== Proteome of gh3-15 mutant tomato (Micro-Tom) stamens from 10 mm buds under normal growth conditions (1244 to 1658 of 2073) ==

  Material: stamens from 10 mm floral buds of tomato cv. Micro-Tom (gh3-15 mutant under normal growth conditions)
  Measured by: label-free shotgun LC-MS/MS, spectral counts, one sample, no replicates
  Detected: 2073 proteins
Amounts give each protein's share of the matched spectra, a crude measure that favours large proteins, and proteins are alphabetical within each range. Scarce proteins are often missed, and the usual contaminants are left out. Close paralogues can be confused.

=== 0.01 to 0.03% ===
  2-oxoglutarate-dependent dioxygenase DAO (23DOX)
  AT4G29520-like protein (A0A097PSU3)
  Glycine-rich protein (A0A3Q7EA25)
  Fatty acid hydroxylase domain-containing protein (A0A3Q7EJF1)
  Uncharacterized protein (A0A3Q7EN87)
  Uncharacterized protein (A0A3Q7EQ62)
  RRM domain-containing protein (A0A3Q7EQL2)
  Ribosome biogenesis protein BOP1 homolog (A0A3Q7ERJ1)
  RRM domain-containing protein (A0A3Q7ESL5)
  NADH dehydrogenase [ubiquinone] 1 beta subcomplex subunit 9 (A0A3Q7ETU1)
  Subtilisin-like protease SBT1.6 (A0A3Q7EU46)
  Cell wall hydroxyproline-rich glycoprotein (A0A3Q7EUE4)
  glutamate--tRNA ligase (A0A3Q7EUN5)
  glucan endo-1,3-beta-D-glucosidase (A0A3Q7EUR9)
  Uncharacterized protein (A0A3Q7EXR1)
  Thioredoxin domain-containing protein (A0A3Q7F0V4)
  Inositol-1-monophosphatase (A0A3Q7F153)
  Peptidase C1A papain C-terminal domain-containing protein (A0A3Q7F171)
  Pectinesterase inhibitor domain-containing protein (A0A3Q7F1B2)
  NAP1-related protein 2 (A0A3Q7F221)
  Urease accessory protein G (A0A3Q7F226)
  Protein transport Sec1a (A0A3Q7F4H1)
  Sm protein B (A0A3Q7F5B7)
  Aspartic proteinase (A0A3Q7F5Y3)
  SAC domain-containing protein (A0A3Q7F671)
  Chorismate mutase (A0A3Q7FBA0)
  glucuronokinase (A0A3Q7FDR2)
  acetate--CoA ligase (A0A3Q7FEL1)
  RRM domain-containing protein (A0A3Q7FFB2)
  Vacuolar protein sorting-associated protein 35 (A0A3Q7FFN7)
  CCHC-type domain-containing protein (A0A3Q7FFT5)
  Photosystem II stability/assembly factor (A0A3Q7FFY2)
  Tripeptidyl-peptidase II galactose-binding domain-containing protein (A0A3Q7FHB5)
  Uncharacterized protein (A0A3Q7FHC5)
  Major facilitator superfamily (MFS) profile domain-containing protein (A0A3Q7FJS5)
  EF-hand domain-containing protein (A0A3Q7FKS8)
  Pyruvate dehydrogenase E1 component subunit beta (A0A3Q7FMY7)
  AAA+ ATPase domain-containing protein (A0A3Q7FN40)
  RRM domain-containing protein (A0A3Q7FPR2)
  60S ribosomal protein L35a (A0A3Q7FPS6)
  carbamoyl-phosphate synthase (glutamine-hydrolyzing) (A0A3Q7FR13)
  Peptidase A1 domain-containing protein (A0A3Q7FT62)
  Polygalacturonase (A0A3Q7FTL7)
  Acid phosphatase (A0A3Q7FTV6)
  Ribonuclease (A0A3Q7FU74)
  ER membrane protein complex subunit 10 (A0A3Q7G0C5)
  Uncharacterized protein (A0A3Q7G0T6)
  Pyruvate kinase (A0A3Q7G2Q9)
  Bacterial surface antigen (D15) domain-containing protein (A0A3Q7G9C8)
  Signal recognition particle subunit SRP68 (A0A3Q7GB64)
  peptidylprolyl isomerase (A0A3Q7GCN2)
  Uncharacterized protein (A0A3Q7GJ53)
  Dienelactone hydrolase domain-containing protein (A0A3Q7GJK2)
  Ultraviolet-B receptor UVR8 (A0A3Q7GJR0)
  RRM domain-containing protein (A0A3Q7GM59)
  NADP-dependent oxidoreductase domain-containing protein (A0A3Q7GWC2)
  Inositol oxygenase (A0A3Q7GXV6)
  NAD-dependent epimerase/dehydratase domain-containing protein (A0A3Q7H001)
  Histone H2B (A0A3Q7H022)
  EF-hand domain-containing protein (A0A3Q7H093)
  Serine/threonine-protein phosphatase (A0A3Q7H1U9)
  DNA/RNA-binding protein Alba-like domain-containing protein (A0A3Q7H2J5)
  Uncharacterized protein (A0A3Q7H2S1)
  VAMP-like protein YKT61 (A0A3Q7H396)
  40S ribosomal protein S8 (A0A3Q7H4R7)
  Uncharacterized protein (A0A3Q7H4X7)
  Stress-response A/B barrel domain-containing protein (A0A3Q7H8X5)
  Chalcone-flavonone isomerase family protein (A0A3Q7HFP3)
  Thioredoxin domain-containing protein (A0A3Q7HH22)
  3'(2'),5'-bisphosphate nucleotidase (A0A3Q7HI48)
  Mitochondrial import receptor subunit TOM40-1-like (A0A3Q7HJ26)
  Elongation factor Tu (A0A3Q7HJU1)
  Cytochrome b5 heme-binding domain-containing protein (A0A3Q7HKF5)
  Survival protein SurE-like phosphatase/nucleotidase domain-containing protein (A0A3Q7HPT3)
  Clathrin/coatomer adaptor adaptin-like N-terminal domain-containing protein (A0A3Q7HT18)
  Conserved oligomeric Golgi complex subunit 6 (A0A3Q7HT41)
  J domain-containing protein (A0A3Q7HVN5)
  C2 domain-containing protein (A0A3Q7HVV1)
  Carboxypeptidase (A0A3Q7HWB4)
  Nucleoside diphosphate kinase (A0A3Q7HWS9)
  1,4-alpha-glucan branching enzyme (A0A3Q7HZ37)
  UspA domain-containing protein (A0A3Q7I0B5)
  ABC transporter domain-containing protein (A0A3Q7I185)
  Uncharacterized protein (A0A3Q7I4X2)
  Peroxidase (A0A3Q7I500)
  NADH dehydrogenase [ubiquinone] 1 alpha subcomplex subunit 13 (A0A3Q7I832)
  Uncharacterized protein (A0A3Q7I877)
  Small ribosomal subunit protein eS1 (A0A3Q7I881)
  Uncharacterized protein (A0A3Q7I8R1)
  coproporphyrinogen oxidase (A0A3Q7I9A2)
  Uncharacterized protein (A0A3Q7IA95)
  (S)-2-hydroxy-acid oxidase (A0A3Q7IAC1)
  acyl-CoA oxidase (A0A3Q7IB30)
  UBC core domain-containing protein (A0A3Q7ICY0)
  2,4-dienoyl-CoA reductase [(3E)-enoyl-CoA-producing] (A0A3Q7ID82)
  RRM domain-containing protein (A0A3Q7IIC3)
  Damage-control phosphatase ARMT1-like metal-binding domain-containing protein (A0A3Q7IIH8)
  Uncharacterized protein (A0A3Q7IIM9)
  Macrophage migration inhibitory factor homolog (A0A3Q7IIS3)
  BED-type domain-containing protein (A0A3Q7IKU7)
  Cell-wall invertase (A0A3Q7INX2)
  Large ribosomal subunit protein mL54 (A0A3Q7IR11)
  Thioredoxin domain-containing protein (A0A3Q7IT96)
  40S ribosomal protein S29 (A0A3Q7ITW7)
  Ubiquitin carboxyl-terminal hydrolase (A0A3Q7IWA6)
  Signal recognition particle subunit SRP72 (A0A3Q7IXH4)
  Proteasome subunit beta type-4 (A0A3Q7IZW2)
  WPP domain-containing protein (A0A3Q7IZX3)
  ubiquitinyl hydrolase 1 (A0A3Q7J0R2)
  Electron transfer flavoprotein subunit alpha (A0A3Q7J2E6)
  3-oxoacyl-[acyl-carrier-protein] synthase I, chloroplastic (A0A3Q7J3T3)
  RRM domain-containing protein (A0A3Q7J5F6)
  Phosphoenolpyruvate carboxylase (A0A3Q7J5K6)
  Water stress and hypersensitive response domain-containing protein (A0A3Q7J5Z0)
  RRM domain-containing protein (A0A3Q7JBN5)
  PRONE domain-containing protein (A0A3Q7JCN9)
  Methyltransferase (A0A3Q7JFC5)
  Pyruvate kinase (A0A3Q7JI81)
  lactoylglutathione lyase (A0A3Q7JRP8)
  Co-chaperone protein p23 (A0A3Q7JX37)
  Thioredoxin-like fold domain-containing protein (A0A3Q7JY62)
  AGO2A2 (AGO2A)
  allene-oxide cyclase (aoc)
  arginase (ARG2)
  H(+)-transporting two-sector ATPase (atp8)
  ATP synthase epsilon chain, chloroplastic (atpE)
  Chlorophyll a-b binding protein 7, chloroplastic (CAB7)
  Cytochrome b5 heme-binding domain-containing protein (CB5-A)
  CDC5-like protein (cdc5)
  plant cystathionine gamma-synthase (CGS)
  Acidic 27 kDa endochitinase (CHI17)
  Thylakoid lumenal 29 kDa protein, chloroplastic (CLEB3J9)
  ATP-dependent Clp protease proteolytic subunit (clpP2)
  Coatomer subunit zeta (copz2)
  COP9 signalosome complex subunit 4 (CSN4)
  COP9 signalosome complex subunit CSN5 (csn5)
  Putative 3,4-dihydroxy-2-butanone kinase (DHBK)
  1-deoxy-D-xylulose-5-phosphate reductoisomerase (DXR)
  Glycoprotease 2 (GCP2)
  L-galactono-1,4-lactone dehydrogenase (gldh)
  Glutathione reductase (GR)
  Heat shock cognate 70 kDa protein 2 (HSC-2)
  3beta-hydroxysteroid-dehydrogenase/decarboxylase (HSD2)
  Hexose transporter (ht2)
  Insulin degrading enzyme (ide)
  soluble epoxide hydrolase (K4C2B1)
  LeArcA1 protein (LeArcA1)
  Copper chaperone (LeCCH)
  Abhydrolase superfamily protein (Lehsr203)
  Malic enzyme (LeME2)
  Small GTP-binding protein (LeRab1A)
  Succinic semialdehyde reductase isofom2 (LeSSR2)
  E2 ubiquitin-conjugating enzyme (LeUBC1)
  H(+)-exporting diphosphatase (LeVP1)
  H(+)-exporting diphosphatase (LeVP3)
  ATP-dependent zinc metalloprotease FTSH, chloroplastic (LOC100037730)
  Hop-interacting protein THI002 (LOC101055509)
  Hop-interacting protein THI141 (LOC101055538)
  Sucrose-phosphate synthase (LOC101055611)
  Uncharacterized protein (LOC101243850)
  Histidinol dehydrogenase, chloroplastic (LOC101243855)
  plastoquinol--plastocyanin reductase (LOC101243864)
  Pollen coat protein (LOC101243946)
  Alpha-1,4 glucan phosphorylase (LOC101244113)
  Peroxidase (LOC101244246)
  Uncharacterized protein (LOC101244265)
  Factor of DNA methylation 1-5/IDN2 domain-containing protein (LOC101244470)
  Uncharacterized protein (LOC101244636)
  Ribosomal protein eL8/eL30/eS12/Gadd45 domain-containing protein (LOC101244799)
  Pentacotripeptide-repeat region of PRORP domain-containing protein (LOC101244824)
  Glycine cleavage system H protein (LOC101244882)
  procollagen-proline 4-dioxygenase (LOC101245118)
  H15 domain-containing protein (LOC101245495)
  Uncharacterized protein (LOC101246094)
  Casein kinase II subunit alpha (LOC101246108)
  Small nuclear ribonucleoprotein Sm D2 (LOC101246377)
  phosphoribosylformylglycinamidine cyclo-ligase (LOC101246417)
  CN hydrolase domain-containing protein (LOC101246455)
  AMP deaminase (LOC101246464)
  Hexosyltransferase (LOC101246582)
  Quinolinate synthase, chloroplastic (LOC101246910)
  Uncharacterized protein (LOC101246947)
  Complex 1 LYR protein domain-containing protein (LOC101246960)
  V-type proton ATPase subunit G (LOC101247101)
  Glycylpeptide N-tetradecanoyltransferase (LOC101247132)
  Wound-induced proteinase inhibitor 1 (LOC101247257)
  Uncharacterized protein (LOC101247356)
  UDP-glucuronate decarboxylase (LOC101247451)
  Large ribosomal subunit protein uL3c (LOC101247532)
  60S ribosomal protein L23A (LOC101247574)
  Small ribosomal subunit protein bS1c (LOC101247851)
  biotin synthase (LOC101247927)
  Alpha-1,4 glucan phosphorylase (LOC101248295)
  Enoyl reductase (ER) domain-containing protein (LOC101248372)
  K Homology domain-containing protein (LOC101248503)
  Enoyl-[acyl-carrier-protein] reductase (LOC101248511)
  Uncharacterized protein (LOC101248782)
  RanBD1 domain-containing protein (LOC101248860)
  Proteasome subunit beta (LOC101248875)
  Nuclear cap-binding protein subunit 1 (LOC101249122)
  AAA+ ATPase domain-containing protein (LOC101249324)
  Ubiquitin carboxyl-terminal hydrolase (LOC101249374)
  Uncharacterized protein (LOC101249506)
  Apyrase (LOC101250072)
  Large ribosomal subunit protein uL5c (LOC101250331)
  Acyl-coenzyme A oxidase 4, peroxisomal (LOC101250354)
  protein-serine/threonine phosphatase (LOC101250368)
  Pentacotripeptide-repeat region of PRORP domain-containing protein (LOC101250372)
  Single-stranded DNA binding protein Ssb-like OB fold domain-containing protein (LOC101250522)
  Tetratricopeptide repeat protein 38 (LOC101250691)
  Large ribosomal subunit protein bL25 beta domain-containing protein (LOC101250850)
  Voltage-dependent anion-selective channel protein (LOC101250902)
  Dolichyl-diphosphooligosaccharide--protein glycosyltransferase subunit 1 (LOC101250991)
  Pollen coat protein (LOC101251243)
  Tim44-like domain-containing protein (LOC101251332)
  Metalloenzyme domain-containing protein (LOC101251587)
  DUF642 domain-containing protein (LOC101251618)
  Ubiquitin carboxyl-terminal hydrolase (LOC101251658)
  Uncharacterized protein (LOC101251665)
  Transmembrane protein (LOC101251713)
  Mitochondrial pyruvate carrier (LOC101252040)
  NEDD8-activating enzyme E1 catalytic subunit (LOC101252115)
  acyl-CoA hydrolase (LOC101252120)
  non-specific protein-tyrosine kinase (LOC101252374)
  Apyrase (LOC101252471)
  Sugar phosphate transporter domain-containing protein (LOC101252675)
  EF-hand domain-containing protein (LOC101252843)
  Uncharacterized protein (LOC101252869)
  pyruvate dehydrogenase (acetyl-transferring) (LOC101252977)
  Uridine kinase (LOC101253028)
  Amine oxidase (LOC101253199)
  Methyltransferase (LOC101253294)
  Pistil-specific extensin-like protein (LOC101253344)
  Protein-serine/threonine kinase (LOC101253414)
  YTH domain-containing family protein (LOC101253713)
  Importin subunit alpha (LOC101253727)
  Apoptosis inhibitor 5 (LOC101253728)
  VHS domain-containing protein (LOC101253775)
  Vacuolar ATPase assembly protein VMA22 (LOC101253850)
  Glucose-1-phosphate adenylyltransferase (LOC101253868)
  NADP-dependent oxidoreductase domain-containing protein (LOC101254135)
  3-methyl-2-oxobutanoate dehydrogenase (2-methylpropanoyl-transferring) (LOC101254327)
  EndoU domain-containing protein (LOC101254411)
  Fumarylacetoacetase (LOC101254443)
  Enoyl reductase (ER) domain-containing protein (LOC101255066)
  NADH dehydrogenase [ubiquinone] 1 beta subcomplex subunit 7 (LOC101255084)
  Short-chain dehydrogenase TIC 32, chloroplastic (LOC101255321)
  Eukaryotic translation initiation factor 3 subunit J (LOC101255357)
  Uncharacterized protein (LOC101255433)
  Mg-protoporphyrin IX chelatase (LOC101255435)
  Heme-binding protein 2 (LOC101255814)
  Glucosamine 6-phosphate N-acetyltransferase (LOC101255822)
  Isocitrate dehydrogenase (LOC101255848)
  ATP synthase subunit epsilon, mitochondrial (LOC101255896)
  uracil phosphoribosyltransferase (LOC101256028)
  Ribosomal protein (LOC101256124)
  Aspergillus nuclease S1 (LOC101256181)
  VHS domain-containing protein (LOC101256571)
  Large ribosomal subunit protein uL23m (LOC101256642)
  dolichyl-diphosphooligosaccharide--protein glycotransferase (LOC101256652)
  protein-serine/threonine phosphatase (LOC101256968)
  40S ribosomal protein S23 (LOC101257002)
  Pentacotripeptide-repeat region of PRORP domain-containing protein (LOC101257127)
  HMG box domain-containing protein (LOC101257131)
  ATP-dependent zinc metalloprotease FTSH, chloroplastic (LOC101257288)
  Mitochondrial glycoprotein family protein (LOC101257446)
  Pentacotripeptide-repeat region of PRORP domain-containing protein (LOC101257545)
  Ribosome-recycling factor, chloroplastic (LOC101257700)
  Cytochrome b5 heme-binding domain-containing protein (LOC101257772)
  Membrane-associated 30 kDa protein, chloroplastic (LOC101257824)
  Uncharacterized protein (LOC101257899)
  NADPH-dependent pterin aldehyde reductase (LOC101257901)
  N-acetyltransferase domain-containing protein (LOC101258115)
  PCI domain-containing protein (LOC101258190)
  Uncharacterized protein (LOC101258335)
  Uncharacterized protein (LOC101258384)
  aspartate kinase (LOC101258399)
  Pentacotripeptide-repeat region of PRORP domain-containing protein (LOC101258511)
  Pyruvate dehydrogenase E1 component subunit alpha (LOC101258551)
  40S ribosomal protein S28 (LOC101258605)
  Uncharacterized protein (LOC101258809)
  MI domain-containing protein (LOC101258853)
  PCI domain-containing protein (LOC101259078)
  Endoglucanase (LOC101259149)
  Biotin carboxyl carrier protein of acetyl-CoA carboxylase (LOC101259549)
  26S proteasome non-ATPase regulatory subunit 1 homolog (LOC101259750)
  6,7-dimethyl-8-ribityllumazine synthase (LOC101259864)
  Thioredoxin-like protein Clot (LOC101259890)
  dolichyl-diphosphooligosaccharide--protein glycotransferase (LOC101259924)
  Reticulon-like protein (LOC101260015)
  Glycosyltransferase (LOC101260093)
  Single-stranded DNA binding protein Ssb-like OB fold domain-containing protein (LOC101260102)
  Ferritin (LOC101260346)
  Hyaluronan/mRNA-binding protein domain-containing protein (LOC101260416)
  B12D protein (LOC101260417)
  Serine/threonine-protein phosphatase 6 regulatory subunit 3-like (LOC101260507)
  Ribosomal protein L37 (LOC101260522)
  Voltage-dependent anion-selective channel protein (LOC101260681)
  Thioredoxin reductase (LOC101260797)
  Uncharacterized protein (LOC101261307)
  RRM domain-containing protein (LOC101261462)
  Uncharacterized protein (LOC101261819)
  MPN domain-containing protein (LOC101261833)
  Large ribosomal subunit protein uL6 N-terminal domain-containing protein (LOC101262004)
  Ribulose-phosphate 3-epimerase (LOC101262009)
  Uncharacterized protein (LOC101262117)
  Probable 6-phosphogluconolactonase (LOC101262229)
  Uncharacterized protein (LOC101262369)
  protein-synthesizing GTPase (LOC101262400)
  Large ribosomal subunit protein uL3m (LOC101262501)
  Reticulon-like protein (LOC101262660)
  Inosine nucleosidase (LOC101262693)
  DUF642 domain-containing protein (LOC101262737)
  Inositol-tetrakisphosphate 1-kinase (LOC101262819)
  RRM domain-containing protein (LOC101262878)
  Large ribosomal subunit protein bL9c (LOC101262888)
  Uncharacterized protein (LOC101262894)
  Long-chain-fatty-acid--CoA ligase (LOC101262955)
  CTLH domain-containing protein (LOC101262960)
  Ubiquitin-fold modifier 1 (LOC101263096)
  Apoptosis inhibitor 5 (LOC101263471)
  Large ribosomal subunit protein bL12c (LOC101263560)
  Uncharacterized protein (LOC101263662)
  Probable 6-phosphogluconolactonase (LOC101263711)
  O-fucosyltransferase family protein (LOC101263823)
  Enoyl-CoA reductase (LOC101263911)
  Uncharacterized protein (LOC101263952)
  Uncharacterized protein (LOC101263954)
  PLAT domain-containing protein (LOC101263984)
  Tropinone reductase-like 3 (LOC101264111)
  NADH dehydrogenase [ubiquinone] iron-sulfur protein 4, mitochondrial (LOC101264166)
  Protein TPLATE (LOC101264178)
  Phospholipase A-2-activating protein (LOC101264260)
  Localized to the inner membrane of the chloroplast (LOC101264321)
  phosphoserine phosphatase (LOC101264434)
  V-type proton ATPase subunit H (LOC101264594)
  Uncharacterized protein (LOC101264816)
  PCI domain-containing protein (LOC101264976)
  Arginine biosynthesis bifunctional protein ArgJ, chloroplastic (LOC101265059)
  Large ribosomal subunit protein uL15/eL18 domain-containing protein (LOC101265118)
  Enoyl reductase (ER) domain-containing protein (LOC101265286)
  BOS complex subunit NCLN (LOC101265307)
  60S ribosomal protein L31 (LOC101265312)
  Pentatricopeptide repeat-containing protein-mitochondrial domain-containing protein (LOC101265514)
  glutathione transferase (LOC101265520)
  Chloroplast envelope protein 1 (LOC101265540)
  Uncharacterized protein (LOC101265548)
  non-specific serine/threonine protein kinase (LOC101265629)
  RRM domain-containing protein (LOC101265651)
  Histone H2A (LOC101265669)
  Cell division cycle protein 48 homolog (LOC101265798)
  GBF-interacting protein 1 N-terminal domain-containing protein (LOC101266097)
  CCR4-NOT transcription complex subunit 10 (LOC101266237)
  Vesicle transport v-SNARE N-terminal domain-containing protein (LOC101266321)
  RNA helicase (LOC101266405)
  Uncharacterized protein (LOC101266426)
  DNA damage-binding protein 1 (LOC101266504)
  Acyl-[acyl-carrier-protein] desaturase (LOC101266607)
  Monothiol glutaredoxin-S15 (LOC101266646)
  Uncharacterized protein (LOC101266666)
  RING-type domain-containing protein (LOC101266678)
  Uncharacterized protein (LOC101266697)
  RRM domain-containing protein (LOC101266904)
  Beta-glucosidase (LOC101266947)
  Single-stranded DNA binding protein Ssb-like OB fold domain-containing protein (LOC101266979)
  Histone-binding protein RBBP4-like N-terminal domain-containing protein (LOC101267299)
  Serine hydroxymethyltransferase (LOC101267301)
  Uncharacterized protein (LOC101267377)
  Acetylornithine deacetylase (LOC101267549)
  Beta-ureidopropionase (LOC101267567)
  MPBQ/MBSQ family SAM-binding methyltransferase profile domain-containing protein (LOC101267644)
  RRM domain-containing protein (LOC101267666)
  YTH domain-containing family protein (LOC101267743)
  ADP-ribosylation factor GTPase-activating protein AGD12-like (LOC101267752)
  ER membrane protein complex subunit 2 (LOC101267847)
  DUF642 domain-containing protein (LOC101268115)
  ATP synthase subunit delta', mitochondrial (LOC101268282)
  Photosystem I reaction center subunit N, chloroplastic (LOC101268297)
  Armadillo-like repeats domain-containing protein (LOC101268332)
  HotDog ACOT-type domain-containing protein (LOC101268358)
  Exocyst complex component Sec8 (LOC101268446)
  Uncharacterized protein (LOC101268453)
  ATP-dependent 6-phosphofructokinase (LOC101268752)
  60S ribosomal protein L44 (LOC101268875)
  Uncharacterized protein (LOC104645467)
  Uncharacterized protein (LOC104648108)
  60S ribosomal protein L18a (LOC104648652)
  Serpin domain-containing protein (LOC112940027)
  Peroxisomal membrane protein 11C (LOC543655)
  V-type proton ATPase subunit E (LOC543663)
  MFP1 attachment factor 1 (MAF1)
  Sulfurtransferase (MST1)
  NADH-ubiquinone oxidoreductase chain 5 (nad5)
  Cysteine proteinase inhibitor (O81693)
  Deoxyuridine 5'-triphosphate nucleotidohydrolase (P32518)
  Signal recognition particle subunit SRP54 1 (P49971)
  Phenylalanine ammonia-lyase (PAL2)
  Dihydroflavonol 4-reductase (PAR1)
  Phosphoenolpyruvate carboxylase (PEPC2)
  ATP-dependent 6-phosphofructokinase (PFK)
  Pyrophosphate--fructose 6-phosphate 1-phosphotransferase subunit alpha (PFP-ALPHA)
  Plasmamembrane intrinsic protein 2.8 (PIP2-7)
  Aquaporin PIP2-9 (PIP2-9)
  Plasmamembrane intrinsic protein 26 (PIP2;6)
  Photosystem II reaction center protein H (psbH)
  Eukaryotic translation initiation factor 5A-4 (Q9AXQ3)
  Response to dessication 2 (Rd2)
  Snakin-1 (SN1)
  Superoxide dismutase [Cu-Zn], chloroplastic (SODCP.2)
  UDP-sulfoquinovose synthase (SQD1)
  Cysteine proteinase inhibitor (STC)
  14-3-3 protein 7 (TFT7)
  Protein TIC 214 (TIC214)
  Mitochondrial import inner membrane translocase subunit (TIM10)
  Gamma-tocopherol methyltransferase (TMT)